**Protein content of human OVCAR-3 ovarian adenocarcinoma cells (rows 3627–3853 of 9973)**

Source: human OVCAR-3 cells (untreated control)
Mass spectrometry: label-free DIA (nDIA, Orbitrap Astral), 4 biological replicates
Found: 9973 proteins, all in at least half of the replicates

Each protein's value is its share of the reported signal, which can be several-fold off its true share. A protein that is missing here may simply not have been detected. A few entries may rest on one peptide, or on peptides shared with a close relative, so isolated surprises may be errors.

MSMO1 (Methylsterol monooxygenase 1) [Q15800]: 33 ppm; STAM2 (Signal transducing adapter molecule 2) [O75886]: 33 ppm; RIC8B (Chaperone Ric-8B) [Q9NVN3]: 33 ppm; ESRP2 (Epithelial splicing regulatory protein 2) [Q9H6T0]: 33 ppm; GOLGA4 (Golgin subfamily A member 4) [Q13439]: 33 ppm; KIF1C (Kinesin-like protein KIF1C) [O43896]: 33 ppm; SLC30A1 (Proton-coupled zinc antiporter SLC30A1) [Q9Y6M5]: 33 ppm; CD276 (CD276 antigen) [Q5ZPR3]: 33 ppm; ATXN3 (Ataxin-3) [P54252]: 33 ppm; NUF2 (Kinetochore protein Nuf2) [Q9BZD4]: 33 ppm; FNBP1L (Formin-binding protein 1-like) [Q5T0N5]: 33 ppm; SDAD1 (Protein SDA1 homolog) [Q9NVU7]: 33 ppm; ZC3H13 (Zinc finger CCCH domain-containing protein 13) [Q5T200]: 33 ppm; SPPL2A (Signal peptide peptidase-like 2A) [Q8TCT8]: 33 ppm; TIMM10 (Mitochondrial import inner membrane translocase subunit Tim10) [P62072]: 33 ppm; HOMER3 (Homer protein homolog 3) [Q9NSC5]: 33 ppm; IDH3G (Isocitrate dehydrogenase [NAD] subunit gamma, mitochondrial) [P51553]: 33 ppm; VPS13D (Intermembrane lipid transfer protein VPS13D) [Q5THJ4]: 33 ppm; AGO2 (Protein argonaute-2) [Q9UKV8]: 33 ppm; KLRG2 (Killer cell lectin-like receptor subfamily G member 2) [A4D1S0]: 33 ppm; FBXL18 (F-box/LRR-repeat protein 18) [Q96ME1]: 33 ppm; TFCP2 (Alpha-globin transcription factor CP2) [Q12800]: 33 ppm; ARL6IP1 (ADP-ribosylation factor-like protein 6-interacting protein 1) [Q15041]: 33 ppm; MYO1F (Unconventional myosin-If) [O00160]: 33 ppm; FASTKD5 (FAST kinase domain-containing protein 5, mitochondrial) [Q7L8L6]: 33 ppm; TMED1 (Transmembrane emp24 domain-containing protein 1) [Q13445]: 33 ppm.
MED17 (Mediator of RNA polymerase II transcription subunit 17) [Q9NVC6]: 33 ppm; TMED8 (Protein TMED8) [Q6PL24]: 33 ppm; ZMIZ2 (Zinc finger MIZ domain-containing protein 2) [Q8NF64]: 33 ppm; COMMD9 (COMM domain-containing protein 9) [Q9P000]: 33 ppm; GPATCH4 (G patch domain-containing protein 4) [Q5T3I0]: 33 ppm; DMAP1 (DNA methyltransferase 1-associated protein 1) [Q9NPF5]: 33 ppm; AKR1C1 (Aldo-keto reductase family 1 member C1) [Q04828]: 33 ppm; PANK4 (4'-phosphopantetheine phosphatase) [Q9NVE7]: 33 ppm; GSK3A (Glycogen synthase kinase-3 alpha) [P49840]: 33 ppm; RAB8B (Ras-related protein Rab-8B) [Q92930]: 33 ppm; NUDT19 (Acyl-coenzyme A diphosphatase NUDT19) [A8MXV4]: 33 ppm; BRD1 (Bromodomain-containing protein 1) [O95696]: 33 ppm; PSMF1 (Proteasome inhibitor PI31 subunit) [Q92530]: 33 ppm; AAK1 (AP2-associated protein kinase 1) [Q2M2I8]: 33 ppm; ASDURF (ASNSD1 upstream open reading frame protein) [L0R819]: 33 ppm; RXRB (Retinoic acid receptor RXR-beta) [P28702]: 33 ppm; HIP1R (Huntingtin-interacting protein 1-related protein) [O75146]: 33 ppm; PRKAB1 (5'-AMP-activated protein kinase subunit beta-1) [Q9Y478]: 33 ppm; URB1 (Nucleolar pre-ribosomal-associated protein 1) [O60287]: 33 ppm; POU2F1 (POU domain, class 2, transcription factor 1) [P14859]: 33 ppm; STARD7 (StAR-related lipid transfer protein 7, mitochondrial) [Q9NQZ5]: 33 ppm; ANAPC4 (Anaphase-promoting complex subunit 4) [Q9UJX5]: 33 ppm; FHL3 (Four and a half LIM domains protein 3) [Q13643]: 33 ppm; PDHX (Pyruvate dehydrogenase protein X component, mitochondrial) [O00330]: 33 ppm; VEZF1 (Vascular endothelial zinc finger 1) [Q14119]: 33 ppm; PPHLN1 (Periphilin-1) [Q8NEY8]: 33 ppm.
ATPAF2 (ATP synthase mitochondrial F1 complex assembly factor 2) [Q8N5M1]: 33 ppm; NSUN5 (28S rRNA (cytosine-C(5))-methyltransferase) [Q96P11]: 33 ppm; C3 (Complement C3) [P01024]: 32 ppm; GALK2 (N-acetylgalactosamine kinase) [Q01415]: 32 ppm; HDHD3 (Haloacid dehalogenase-like hydrolase domain-containing protein 3) [Q9BSH5]: 32 ppm; PRPF38A (Pre-mRNA-splicing factor 38A) [Q8NAV1]: 32 ppm; ITCH (E3 ubiquitin-protein ligase Itchy homolog) [Q96J02]: 32 ppm; POLRMT (DNA-directed RNA polymerase, mitochondrial) [O00411]: 32 ppm; MED15 (Mediator of RNA polymerase II transcription subunit 15) [Q96RN5]: 32 ppm; MEAF6 (Chromatin modification-related protein MEAF6) [Q9HAF1]: 32 ppm; TAP1 (Antigen peptide transporter 1) [Q03518]: 32 ppm; PLXNA1 (Plexin-A1) [Q9UIW2]: 32 ppm; QSOX1 (Sulfhydryl oxidase 1) [O00391]: 32 ppm; CTSK (Cathepsin K) [P43235]: 32 ppm; SCAF8 (SR-related and CTD-associated factor 8) [Q9UPN6]: 32 ppm; GNG5 (Guanine nucleotide-binding protein G(I)/G(S)/G(O) subunit gamma-5) [P63218]: 32 ppm; ABRAXAS2 (BRISC complex subunit Abraxas 2) [Q15018]: 32 ppm; KIF3A (Kinesin-like protein KIF3A) [Q9Y496]: 32 ppm; GLRX5 (Glutaredoxin-related protein 5, mitochondrial) [Q86SX6]: 32 ppm; DDX31 (ATP-dependent DNA helicase DDX31) [Q9H8H2]: 32 ppm; POLR1E (DNA-directed RNA polymerase I subunit RPA49) [Q9GZS1]: 32 ppm; UBE2S (Ubiquitin-conjugating enzyme E2 S) [Q16763]: 32 ppm; VPS36 (Vacuolar protein-sorting-associated protein 36) [Q86VN1]: 32 ppm; TFIP11 (Tuftelin-interacting protein 11) [Q9UBB9]: 32 ppm; HIF1AN (Hypoxia-inducible factor 1-alpha inhibitor) [Q9NWT6]: 32 ppm; PDP1 ([Pyruvate dehydrogenase [acetyl-transferring]]-phosphatase 1, mitochondrial) [Q9P0J1]: 32 ppm.
SLC20A2 (Sodium-dependent phosphate transporter 2) [Q08357]: 32 ppm; REXO4 (RNA exonuclease 4) [Q9GZR2]: 32 ppm; PLCG1 (1-phosphatidylinositol 4,5-bisphosphate phosphodiesterase gamma-1) [P19174]: 32 ppm; PNKP (Bifunctional polynucleotide phosphatase/kinase) [Q96T60]: 32 ppm; RPS6KB2 (Ribosomal protein S6 kinase beta-2) [Q9UBS0]: 32 ppm; MLH1 (DNA mismatch repair protein Mlh1) [P40692]: 32 ppm; TACC2 (Transforming acidic coiled-coil-containing protein 2) [O95359]: 32 ppm; FRYL (Protein furry homolog-like) [O94915]: 32 ppm; SIPA1L1 (Signal-induced proliferation-associated 1-like protein 1) [O43166]: 32 ppm; HMGN2 (Non-histone chromosomal protein HMG-17) [P05204]: 32 ppm; CDH6 (Cadherin-6) [P55285]: 32 ppm; ANKHD1 (Ankyrin repeat and KH domain-containing protein 1) [Q8IWZ3]: 32 ppm; LANCL2 (LanC-like protein 2) [Q9NS86]: 32 ppm; ANAPC1 (Anaphase-promoting complex subunit 1) [Q9H1A4]: 32 ppm; PRCP (Lysosomal Pro-X carboxypeptidase) [P42785]: 32 ppm; SSR3 (Translocon-associated protein subunit gamma) [Q9UNL2]: 32 ppm; NFIA (Nuclear factor 1 A-type) [Q12857]: 32 ppm; RBM33 (RNA-binding protein 33) [Q96EV2]: 32 ppm; PML (Protein PML) [P29590]: 32 ppm; WFS1 (Wolframin) [O76024]: 32 ppm; ARMC6 (Armadillo repeat-containing protein 6) [Q6NXE6]: 32 ppm; USP25 (Ubiquitin carboxyl-terminal hydrolase 25) [Q9UHP3]: 32 ppm; SIGMAR1 (Sigma non-opioid intracellular receptor 1) [Q99720]: 32 ppm; SBNO2 (Protein strawberry notch homolog 2) [Q9Y2G9]: 32 ppm; TOMM6 (Mitochondrial import receptor subunit TOM6 homolog) [Q96B49]: 32 ppm; SUN1 (SUN domain-containing protein 1) [O94901]: 32 ppm.
CERT1 (Ceramide transfer protein) [Q9Y5P4]: 32 ppm; RPP38 (Ribonuclease P protein subunit p38) [P78345]: 32 ppm; BLOC1S1 (Biogenesis of lysosome-related organelles complex 1 subunit 1) [P78537]: 32 ppm; UBE2L6 (Ubiquitin/ISG15-conjugating enzyme E2 L6) [O14933]: 32 ppm; SMARCD3 (SWI/SNF-related matrix-associated actin-dependent regulator of chromatin subfamily D member 3) [Q6STE5]: 32 ppm; AKAP17A (A-kinase anchor protein 17A) [Q02040]: 32 ppm; CNPY3 (Protein canopy homolog 3) [Q9BT09]: 32 ppm; GAK (Cyclin-G-associated kinase) [O14976]: 32 ppm; LMO7 (LIM domain only protein 7) [Q8WWI1]: 32 ppm; MACROD1 (ADP-ribose glycohydrolase MACROD1) [Q9BQ69]: 32 ppm; MED22 (Mediator of RNA polymerase II transcription subunit 22) [Q15528]: 32 ppm; PUDP (Pseudouridine-5'-phosphatase) [Q08623]: 32 ppm; ERLEC1 (Endoplasmic reticulum lectin 1) [Q96DZ1]: 32 ppm; NDE1 (Nuclear distribution protein nudE homolog 1) [Q9NXR1]: 32 ppm; POLE4 (DNA polymerase epsilon subunit 4) [Q9NR33]: 32 ppm; STBD1 (Starch-binding domain-containing protein 1) [O95210]: 32 ppm; RPS19BP1 (Active regulator of SIRT1) [Q86WX3]: 32 ppm; TMEM87B (Transmembrane protein 87B) [Q96K49]: 32 ppm; GTF3C2 (General transcription factor 3C polypeptide 2) [Q8WUA4]: 32 ppm; ST6GAL2 (Beta-galactoside alpha-2,6-sialyltransferase 2) [Q96JF0]: 32 ppm; PNMA3 (Paraneoplastic antigen Ma3) [Q9UL41]: 32 ppm; RWDD4 (RWD domain-containing protein 4) [Q6NW29]: 32 ppm; MAN2B1 (Lysosomal alpha-mannosidase) [O00754]: 31 ppm; MED10 (Mediator of RNA polymerase II transcription subunit 10) [Q9BTT4]: 31 ppm; SYK (Tyrosine-protein kinase SYK) [P43405]: 31 ppm; DMAC1 (Distal membrane-arm assembly complex protein 1) [Q96GE9]: 31 ppm.
XXYLT1 (Xyloside xylosyltransferase 1) [Q8NBI6]: 31 ppm; AK6 (Adenylate kinase isoenzyme 6) [Q9Y3D8]: 31 ppm; PPP2R5A (Serine/threonine-protein phosphatase 2A 56 kDa regulatory subunit alpha isoform) [Q15172]: 31 ppm; GIT1 (ARF GTPase-activating protein GIT1) [Q9Y2X7]: 31 ppm; POLR1B (DNA-directed RNA polymerase I subunit RPA2) [Q9H9Y6]: 31 ppm; WRNIP1 (ATPase WRNIP1) [Q96S55]: 31 ppm; LTN1 (E3 ubiquitin-protein ligase listerin) [O94822]: 31 ppm; IRAK1 (Interleukin-1 receptor-associated kinase 1) [P51617]: 31 ppm; SHROOM3 (Protein Shroom3) [Q8TF72]: 31 ppm; SGSH (N-sulphoglucosamine sulphohydrolase) [P51688]: 31 ppm; EXOSC5 (Exosome complex component RRP46) [Q9NQT4]: 31 ppm; ZNRF2 (E3 ubiquitin-protein ligase ZNRF2) [Q8NHG8]: 31 ppm; ORC3 (Origin recognition complex subunit 3) [Q9UBD5]: 31 ppm; RPS6KA1 (Ribosomal protein S6 kinase alpha-1) [Q15418]: 31 ppm; COA7 (Cytochrome c oxidase assembly factor 7) [Q96BR5]: 31 ppm; GGCX (Vitamin K-dependent gamma-carboxylase) [P38435]: 31 ppm; NFIC (Nuclear factor 1 C-type) [P08651]: 31 ppm; GABARAPL1 (Gamma-aminobutyric acid receptor-associated protein-like 1) [Q9H0R8]: 31 ppm; CHCHD1 (Small ribosomal subunit protein mS37) [Q96BP2]: 31 ppm; NDC80 (Kinetochore protein NDC80 homolog) [O14777]: 31 ppm; SLC39A10 (Zinc transporter ZIP10) [Q9ULF5]: 31 ppm; ITPR2 (Inositol 1,4,5-trisphosphate-gated calcium channel ITPR2) [Q14571]: 31 ppm; PRKCB (Protein kinase C beta type) [P05771]: 31 ppm; JMJD6 (Bifunctional arginine demethylase and lysyl-hydroxylase JMJD6) [Q6NYC1]: 31 ppm; DSG3 (Desmoglein-3) [P32926]: 31 ppm; FMNL2 (Formin-like protein 2) [Q96PY5]: 31 ppm.
UQCC1 (Ubiquinol-cytochrome c reductase complex assembly factor 1) [Q9NVA1]: 31 ppm; TMCC3 (Transmembrane and coiled-coil domain protein 3) [Q9ULS5]: 31 ppm; NFKBIB (NF-kappa-B inhibitor beta) [Q15653]: 31 ppm; STRIP1 (Striatin-interacting protein 1) [Q5VSL9]: 31 ppm; RUFY2 (RUN and FYVE domain-containing protein 2) [Q8WXA3]: 31 ppm; BCL7B (B-cell CLL/lymphoma 7 protein family member B) [Q9BQE9]: 31 ppm; INTS7 (Integrator complex subunit 7) [Q9NVH2]: 31 ppm; SNX29 (Sorting nexin-29) [Q8TEQ0]: 31 ppm; RABAC1 (Prenylated Rab acceptor protein 1) [Q9UI14]: 31 ppm; AKAP9 (A-kinase anchor protein 9) [Q99996]: 31 ppm; B3GALT6 (Beta-1,3-galactosyltransferase 6) [Q96L58]: 31 ppm; PDCD2L (Programmed cell death protein 2-like) [Q9BRP1]: 31 ppm; KIDINS220 (Kinase D-interacting substrate of 220 kDa) [Q9ULH0]: 31 ppm; RABEP2 (Rab GTPase-binding effector protein 2) [Q9H5N1]: 31 ppm; WDFY1 (WD repeat and FYVE domain-containing protein 1) [Q8IWB7]: 31 ppm; POLR3A (DNA-directed RNA polymerase III subunit RPC1) [O14802]: 31 ppm; OARD1 (ADP-ribose glycohydrolase OARD1) [Q9Y530]: 31 ppm; COL18A1 (Collagen alpha-1(XVIII) chain) [P39060]: 31 ppm; MYO10 (Unconventional myosin-X) [Q9HD67]: 31 ppm; DR1 (Protein Dr1) [Q01658]: 31 ppm; CLP1 (Polyribonucleotide 5'-hydroxyl-kinase Clp1) [Q92989]: 31 ppm; EXOC6B (Exocyst complex component 6B) [Q9Y2D4]: 31 ppm; HOOK1 (Protein Hook homolog 1) [Q9UJC3]: 31 ppm; UXT (Protein UXT) [Q9UBK9]: 31 ppm; MOCS2 (Molybdopterin synthase catalytic subunit) [O96007]: 31 ppm; HS1BP3 (HCLS1-binding protein 3) [Q53T59]: 31 ppm.
UBR1 (E3 ubiquitin-protein ligase UBR1) [Q8IWV7]: 31 ppm; TMED3 (Transmembrane emp24 domain-containing protein 3) [Q9Y3Q3]: 31 ppm; SLC1A4 (Neutral amino acid transporter A) [P43007]: 31 ppm; WDR6 (tRNA (34-2'-O)-methyltransferase regulator WDR6) [Q9NNW5]: 31 ppm; BAZ1A (Bromodomain adjacent to zinc finger domain protein 1A) [Q9NRL2]: 31 ppm; AKIP1 (A-kinase-interacting protein 1) [Q9NQ31]: 31 ppm; APIP (Methylthioribulose-1-phosphate dehydratase) [Q96GX9]: 31 ppm; CMTM3 (CKLF-like MARVEL transmembrane domain-containing protein 3) [Q96MX0]: 31 ppm; PUM2 (Pumilio homolog 2) [Q8TB72]: 31 ppm; ATL2 (Atlastin-2) [Q8NHH9]: 31 ppm; ARID2 (AT-rich interactive domain-containing protein 2) [Q68CP9]: 31 ppm; TMEM165 (Putative divalent cation/proton antiporter TMEM165) [Q9HC07]: 31 ppm; PIR (Pirin) [O00625]: 31 ppm; WAC (WW domain-containing adapter protein with coiled-coil) [Q9BTA9]: 31 ppm; MAPK8IP3 (C-Jun-amino-terminal kinase-interacting protein 3) [Q9UPT6]: 31 ppm; INIP (SOSS complex subunit C) [Q9NRY2]: 31 ppm; NLE1 (Notchless protein homolog 1) [Q9NVX2]: 31 ppm; C2CD5 (C2 domain-containing protein 5) [Q86YS7]: 31 ppm; UTP14C (U3 small nucleolar RNA-associated protein 14 homolog C) [Q5TAP6]: 31 ppm; SCARB1 (Scavenger receptor class B member 1) [Q8WTV0]: 31 ppm; GRHL2 (Grainyhead-like protein 2 homolog) [Q6ISB3]: 31 ppm; PCF11 (Pre-mRNA cleavage complex 2 protein Pcf11) [O94913]: 31 ppm; LDLR (Low-density lipoprotein receptor) [P01130]: 31 ppm; SVIL (Supervillin) [O95425]: 31 ppm; NOL10 (Nucleolar protein 10) [Q9BSC4]: 31 ppm; HDHD5 (Haloacid dehalogenase-like hydrolase domain-containing 5) [Q9BXW7]: 31 ppm.
DNAJB2 (DnaJ homolog subfamily B member 2) [P25686]: 31 ppm; ASMTL (Probable bifunctional dTTP/UTP pyrophosphatase/methyltransferase protein) [O95671]: 31 ppm; SMPD1 (Sphingomyelin phosphodiesterase) [P17405]: 30 ppm; HMCES (Abasic site processing protein HMCES) [Q96FZ2]: 30 ppm; METTL26 (Methyltransferase-like 26) [Q96S19]: 30 ppm; NUDT2 (Bis(5'-nucleosyl)-tetraphosphatase [asymmetrical]) [P50583]: 30 ppm; BPTF (Nucleosome-remodeling factor subunit BPTF) [Q12830]: 30 ppm; ZFPL1 (Zinc finger protein-like 1) [O95159]: 30 ppm; ERI3 (ERI1 exoribonuclease 3) [O43414]: 30 ppm; SMIM11 (Small integral membrane protein 11) [P58511]: 30 ppm; NADK2 (NAD kinase 2, mitochondrial) [Q4G0N4]: 30 ppm; SCAF1 (Splicing factor, arginine/serine-rich 19) [Q9H7N4]: 30 ppm; CRYZL1 (Quinone oxidoreductase-like protein 1) [O95825]: 30 ppm; G6PC3 (Glucose-6-phosphatase 3) [Q9BUM1]: 30 ppm; ARAP1 (Arf-GAP with Rho-GAP domain, ANK repeat and PH domain-containing protein 1) [Q96P48]: 30 ppm; PPM1F (Protein phosphatase 1F) [P49593]: 30 ppm; ATXN2 (Ataxin-2) [Q99700]: 30 ppm; MCRIP1 (Mapk-regulated corepressor-interacting protein 1) [C9JLW8]: 30 ppm; SMAP2 (Stromal membrane-associated protein 2) [Q8WU79]: 30 ppm.